== Mus musculus Ccm2 – Cerebral cavernous malformations protein 2 homolog ==

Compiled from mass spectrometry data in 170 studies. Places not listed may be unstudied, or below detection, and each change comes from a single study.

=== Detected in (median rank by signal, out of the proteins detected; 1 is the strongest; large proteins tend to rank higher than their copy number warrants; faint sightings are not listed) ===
• naive CD4+ T cells	rank 730 of 3800 (3 studies, 490 to 1900)
• activated CD4+ T cells	rank 900 of 4600 (2 studies, 820 to 980)
• Th17 cells	rank 1400 of 6000 (1 study)
• bone marrow pro/pre-B cells	rank 1300 of 4200 (1 study)
• CD4+ T cells	rank 2000 of 7100 (7 studies, 1200 to 3400)
• naive CD8+ T cells	rank 1700 of 4700 (2 studies, 1500 to 2000)
• activated splenocytes	rank 2000 of 5000 (1 study)
• nucleus accumbens	rank 2100 of 5400 (1 study)
• spleen T cells	rank 1600 of 3300 (1 study)
• spleen B cells	rank 2300 of 5900 (2 studies, 1800 to 2700)
• mast cells	rank 2400 of 6600 (1 study)
• γδT17 cells	rank 2300 of 6100 (1 study)
• forearm bone	rank 2500 of 6400 (1 study)
• primary myoblasts	rank 2400 of 6000 (1 study)
• thymus	rank 2800 of 7800 (3 studies, 1200 to 3200)
• femur	rank 2500 of 6200 (1 study)
• induced regulatory T cells	rank 2000 of 3800 (1 study)
• T cells	rank 2500 of 6100 (3 studies, 2300 to 3600)
• lineage-negative bone marrow cells	rank 2100 of 4000 (1 study)
• marginal zone B cells	rank 2300 of 4900 (1 study)
• splenic marginal zone B cells	rank 2300 of 4900 (1 study)
• bone marrow	rank 2900 of 7600 (2 studies, 1500 to 4200)
• pelvis	rank 2600 of 6100 (1 study)
• cytotoxic T cells	rank 2800 of 6800 (3 studies, 1800 to 3200)
• spleen	rank 2700 of 6600 (9 studies, middle half 2400 to 3600)
• frontal cortex	rank 2500 of 5400 (2 studies, 2100 to 2900)
• preMegE bone marrow progenitors	rank 2200 of 4200 (1 study)
• Hoxb8-derived neutrophils	rank 2200 of 3900 (1 study)
• bone marrow neutrophils	rank 2300 of 4100 (2 studies, 2000 to 2600)
• striatum	rank 2800 of 6100 (6 studies, 2100 to 4100)
• activated B cells	rank 3200 of 7800 (2 studies, 2600 to 3700)
• lung neutrophils	rank 2300 of 4000 (2 studies, 2200 to 2400)
• bone marrow inflammatory monocytes	rank 2900 of 6700 (1 study)
• muscle stem cells	rank 3000 of 6900 (1 study)
• gonadal adipose tissue	rank 3000 of 6400 (1 study)
• CD8+ T cells	rank 3000 of 6700 (10 studies, middle half 1900 to 3300)
• blood progenitor cells	rank 3400 of 8300 (1 study)
• splenic red pulp macrophages	rank 3000 of 6400 (1 study)
• Th2 cells	rank 3200 of 7200 (2 studies, 2700 to 3800)
• AML cells	rank 2800 of 5600 (1 study)
• subcutaneous adipose tissue	rank 3600 of 8700 (1 study)
• B cells	rank 3200 of 6800 (2 studies, 2300 to 4200)
• podocytes	rank 3500 of 7400 (1 study)
• visceral adipose tissue	rank 3200 of 6400 (2 studies, 2800 to 3700)
• thalamus	rank 3800 of 8800 (1 study)
• T-cell blasts	rank 2700 of 4100 (1 study)
• hippocampus	rank 3400 of 6500 (9 studies, middle half 2500 to 3600)
• spermatogonia	rank 3700 of 7300 (1 study)
• calvaria	rank 3000 of 4600 (1 study)
• preCFU-E bone marrow progenitors	rank 2900 of 4400 (1 study)
• spinal cord macrophages	rank 4000 of 8400 (1 study)
• epididymal white adipose tissue	rank 3600 of 6700 (2 studies, 3600 to 3700)
• retina	rank 3700 of 6800 (2 studies, 3300 to 4000)
• cerebral cortex	rank 3700 of 6700 (6 studies, 3200 to 4400)
• subcutaneous white adipose tissue	rank 3600 of 6100 (3 studies, 3500 to 4400)
• prefrontal cortex	rank 3600 of 6300 (2 studies, 3300 to 4000)
• MIN6 cells	rank 4200 of 8300 (1 study)
• ML-1 cells	rank 3900 of 7100 (1 study)
• skin fibroblasts	rank 3400 of 5400 (1 study)
• B16-F10 cells	rank 4000 of 7400 (1 study)
• brain	rank 3900 of 6700 (16 studies, middle half 3300 to 4200)
• bone marrow-derived macrophages	rank 4200 of 7800 (3 studies, 3400 to 5200)
• peritoneal exudate cells	rank 3300 of 4700 (1 study)
• brown adipose tissue	rank 3900 of 6600 (2 studies, 3300 to 4600)
• hepatoma cells	rank 4500 of 8600 (1 study)
• hippocampal neurons	rank 4200 of 7300 (2 studies, 4000 to 4400)
• cerebellum	rank 4000 of 6700 (4 studies, 2700 to 4900)
• microglia	rank 4100 of 7200 (4 studies, 3000 to 4600)
• preosteoclasts	rank 3700 of 5600 (1 study)
• spermatocytes	rank 4100 of 7000 (1 study)
• testis	rank 4900 of 9500 (2 studies, 3200 to 6600)
• brain endothelial cells	rank 4100 of 6400 (2 studies, 3700 to 4400)
• hematopoietic progenitor cells	rank 4100 of 6600 (1 study)
• blood myeloid cells	rank 4000 of 6000 (1 study)
• embryo head	rank 4400 of 7400 (1 study)
• peritoneal macrophages	rank 4200 of 6800 (1 study)
• pancreatic islets	rank 4700 of 8500 (2 studies, 4600 to 4800)
• kidney	rank 5300 of 11000 (1 study)
• heart	rank 3900 of 5700 (2 studies, 3300 to 4500)
• embryonic stem cells	rank 4200 of 6400 (1 study)
• gonadal white adipocytes	rank 4600 of 7600 (1 study)
• cultured microglia	rank 4400 of 7000 (1 study)
• IMG microglial cells	rank 4800 of 8100 (1 study)
• liver sinusoidal endothelial cells	rank 4300 of 6500 (1 study)
• lung	rank 4900 of 8500 (4 studies, 4200 to 6000)
• hypothalamus	rank 4400 of 6800 (2 studies, 4300 to 4500)
• embryonic fibroblasts	rank 4700 of 7700 (5 studies, 3600 to 6300)
• spinal cord stem cell cultures	rank 4700 of 7700 (1 study)
• spinal cord	rank 4600 of 6900 (1 study)
• glomeruli	rank 5500 of 9700 (1 study)
• liver	rank 5000 of 8300 (6 studies, 2600 to 6100)
• NIH-3T3 cells	rank 4600 of 6800 (2 studies, 4600 to 4700)
• dorsal root ganglion	rank 5300 of 8800 (2 studies, 5200 to 5400)
• fibroblasts	rank 5300 of 7900 (1 study)
• primary neurons	rank 5800 of 9200 (1 study)

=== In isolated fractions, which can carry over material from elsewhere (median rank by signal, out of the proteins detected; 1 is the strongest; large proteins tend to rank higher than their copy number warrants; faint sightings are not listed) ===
• T-cell blasts, T-cell immunological synaptosomes	rank 370 of 3300 (1 study)

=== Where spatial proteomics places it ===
• plasma membrane (UniProt gives cytoplasm)	E14TG2a cells

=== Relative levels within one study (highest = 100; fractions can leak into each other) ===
• thymus 100, spleen 37
• brain 100, kidney 56, liver 47
• fractions of 4T1 cells: small extracellular vesicles 100, motile vesicles 21, blebbisomes 20, large extracellular vesicles 13

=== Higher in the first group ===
• primary B cells from mouse lymph nodes | MYCi361 vs untreated, both activated | 1.8× (n=3)
• splenic CD23+ B cells from mice, purified and stimulated in vitro | TLR9 ligand added vs none, in wild-type B cells stimulated with anti-IgM and anti-CD40 | 1.4× (n=4)
• splenic CD23+ B cells from mice, purified and stimulated in vitro | TLR9 ligand added vs none, in Rock1 knockout B cells stimulated with anti-IgM and anti-CD40 | 1.5× (n=4)
• neutrophils differentiated from mouse Hoxb8 cells for 4 days vs mouse Hoxb8 cell-derived progenitors, before differentiation | day 4 neutrophils vs day 0 progenitors, control cells | 2.7× (n=3)
• sorted male germ cells from mouse testis | zygotene vs leptotene spermatocytes | 1.7× (n=3)
• spleen of C57BL/6J mice | 4 weeks vs 1 week of age | 2.2× (n=10)

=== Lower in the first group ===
• primary B cells from mouse lymph nodes, activated in culture | LPS + IL-4 stimulation vs naive | 1.7× (n=3)
• primary B cells from mouse lymph nodes | activated vs naive | 5.1× (n=3)
• CD19+ B cells sorted from lymph nodes of adult C57BL/6 mice | LPS and IL-4 (24 h) vs naive | 1.8× (n=3)
• B cells purified from lymph nodes of adult C57BL/6 mice | anti-CD40 + IL-4 (40 h) vs naive | 2.4× (n=3)
• B cells purified from lymph nodes of adult C57BL/6 mice | anti-IgM (40 h) vs naive | 3.4× (n=3)
• B cells purified from lymph nodes of adult C57BL/6 mice | anti-IgM + anti-CD40 (40 h) vs naive | 3.6× (n=3)
• B cells purified from lymph nodes of adult C57BL/6 mice | anti-IgM + anti-CD40 + IL-4 (40 h) vs naive | 9.1× (n=3)
• B cells purified from lymph nodes of adult C57BL/6 mice | anti-IgM + IL-4 (40 h) vs naive | 6.5× (n=3)
• membrane fraction of bone marrow cells from INR leukemic mice co-cultured with bone marrow endothelial cells | Compound 27 Elovl1 inhibitor (7 days) vs vehicle | 2.1× (n=3)
• sorted CD45-intermediate B220-intermediate IgM-negative pro- and pre-B cell precursors from bone marrow of mice | leukemia with homozygous mutant IL7R vs control pro/pre-B cells | 1.7× (n=3)
• primary CD4+ T cells from mice transduced with an empty vector | CD3/CD28 activation for 24 h vs non-stimulated, empty vector | 2.3× (n=4)
• primary CD4+ T cells from mice transduced with an empty vector | CD3/CD28 activation for 48 h vs non-stimulated, empty vector | 3.8× (n=4)
• CD8+ T cells from wild-type mice | CD3/CD28 stimulation for 48 h vs not stimulated, Foxk1 knockout | 3.7× (n=4)
• medium conditioned for 24 h by gonadal white adipose tissue adipocytes from high-fat-diet-fed mice | medium from Atg7 knockout adipocytes vs medium from wild type adipocytes, both on high-fat diet | 2.5× (n=4)
• intestinal epithelial cells isolated from the colon of mice | wild-type Citrobacter rodentium infection vs uninfected | 1.3× (n=2)
• CD11b-positive microglia isolated from cerebrum of mice | APP NL-G-F knock-in vs wild type, 12 months old | 1.6× (n=3)
• naive CD4+ T cells purified from spleens of mice | 24 h activation with anti-CD3/CD28 vs resting, young mice | 2.1× (n=3)
• pancreatic islets of female mice | beta-cell Vps41 knockout vs floxed control | 1.8× (n=3)
• subcutaneous white adipose tissue of male C57BL/6J mice | cold (5 °C) vs thermoneutral (30 °C), 3 weeks | 1.6× (n=5)

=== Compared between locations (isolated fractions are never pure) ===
• extracellular vesicles from mouse 4T1 breast cancer cells | MoVes vs small EVs | 4× lower (n=3)
• Mus musculus | cerebellum vs frontal cortex | 1.5× lower (n=8)
• Mus musculus | kidney vs brain | 1.8× lower (n=2)
• Mus musculus | liver vs brain | 2.1× lower (n=2)
• Mus musculus | preCFU-E vs preMegE, both wild type | 1.9× lower (n=3)
• Mus musculus T-cell blasts | TIS vs parental cell lysate | 45× higher (n=3)
• Mus musculus T-cell blasts | exosomes vs parental cell lysate | 4.8× higher (n=3)
• Mus musculus T-cell blasts | TIS vs parental cell lysate | 77× higher (n=3)
• Mus musculus T-cell blasts | exosomes vs parental cell lysate | 12× higher (n=3)
• Mus musculus | thymus vs spleen | 2.3× higher (n=3)

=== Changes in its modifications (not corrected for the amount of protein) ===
• S15 phosphorylation (Q8K2Y9): cultured hippocampal neurons from mouse embryos (DIV21) | high KCl (56 mM, 5 min) vs low KCl (5.6 mM, 5 min) | 2.2× lower (n=4)
• S248 phosphorylation (Q8K2Y9): mouse Ba/F3 pro-B cells expressing JAK2 | ruxolitinib and EPO vs EPO alone, wild-type JAK2 | 2.1× higher (n=4)
• S248 phosphorylation (Q8K2Y9): mouse Ba/F3 pro-B cells expressing JAK2 V617F | MEK inhibitor vs DMSO | quantified only in DMSO (n=4)
• S393 phosphorylation (Q8K2Y9): mouse Ba/F3 pro-B cells expressing JAK2 | JAK2 V617F vs wild-type JAK2, both untreated | 1.8× lower (n=4)
• S393 phosphorylation (Q8K2Y9): mouse Ba/F3 cells expressing FLT3-ITD with the insertion in the juxtamembrane domain | quizartinib (24 h) vs untreated | 1.9× higher (n=4)
• S393 phosphorylation (Q8K2Y9): quiescent primary lung fibroblasts from mice, grown to confluence in culture | 450 mOsm/l medium vs 350 mOsm/l control, both at 37 °C | 1.4× higher (n=2)
• S402 phosphorylation (Q8K2Y9): mouse 3T3-L1 adipocytes differentiated in culture | insulin (100 nM, 10 min) vs no insulin, in control cells | 8.9× higher (n=6)
• S402 phosphorylation (Q8K2Y9): mouse 3T3-L1 adipocytes differentiated in culture | insulin (100 nM, 10 min) vs no insulin, in dexamethasone-treated cells | 3.7× higher (n=4)
• S402 phosphorylation (Q8K2Y9): mouse 3T3-L1 adipocytes differentiated in culture | insulin (100 nM, 10 min) vs no insulin, in TNF-treated cells | 4.9× higher (n=4)
• S402 phosphorylation (Q8K2Y9): mouse 3T3-L1 adipocytes differentiated in culture | insulin (100 nM, 10 min) vs no insulin, in MPQ-treated cells | 7.2× higher (n=4); this study has 2 more such comparisons